Title: Sus scrofa TAMM41 Phosphatidate cytidylyltransferase, mitochondrial

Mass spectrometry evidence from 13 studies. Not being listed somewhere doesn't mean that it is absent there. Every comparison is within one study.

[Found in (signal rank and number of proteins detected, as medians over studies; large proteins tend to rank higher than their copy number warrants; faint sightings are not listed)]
- anterior pituitary cells [no. 1100 of 6400 (1 study)]
- left atrium [no. 1700 of 5200 (1 study)]
- heart [no. 1100 of 2400 (1 study)]
- left ventricle [no. 1700 of 5000 (1 study)]
- sperm [no. 1000 of 1500 (2 studies, 810 to 1200)]
- right ventricle [no. 1900 of 5000 (1 study)]
- right atrium [no. 1900 of 5200 (1 study)]
- sperm [no. 1100 of 1700 (1 study)]
- granulosa cells [no. 1900 of 3700 (2 studies, 980 to 2800)]
- heart left ventricle [no. 2200 of 3500 (1 study)]
- pancreas [no. 3100 of 6000 (1 study)]
- pancreatic ductal organoids [no. 3700 of 8300 (1 study)]
- caudate nucleus [no. 3400 of 5100 (1 study)]
- lung [no. 4000 of 6100 (1 study)]